UGT72E2 (UDP-glycosyltransferase 72E2), Arabidopsis thaliana

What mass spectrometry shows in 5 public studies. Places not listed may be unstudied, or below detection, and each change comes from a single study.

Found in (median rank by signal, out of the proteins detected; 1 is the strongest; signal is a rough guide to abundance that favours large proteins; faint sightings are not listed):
• root — rank 2500 of 6600 (3 studies, 2200 to 2500)
• seedling — rank 4000 of 6100 (1 study)

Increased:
• nitrogen starvation vs control with nitrogen, in Arabidopsis thaliana Col-0 plants: 44x (n=4)
• nitrogen starvation vs control with nitrogen, in atg5 knockout, in Arabidopsis thaliana plants: 12x (n=4)
• nitrogen starvation vs control with nitrogen, in atg7 knockout, in Arabidopsis thaliana plants: 9.2x (n=4)
• nitrogen starvation vs control with nitrogen, in atg8 nine-gene mutant, in Arabidopsis thaliana plants: 38x (n=4)

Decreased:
• 10 mM KNO3 vs 1 mM KNO3, in nlp7 mutant, in roots of 11-day-old Arabidopsis thaliana seedlings: 4.3x (n=4)
• 10 mM KNO3 vs 1 mM KNO3, in anac mutant, in roots of 11-day-old Arabidopsis thaliana seedlings: 6.1x (n=3)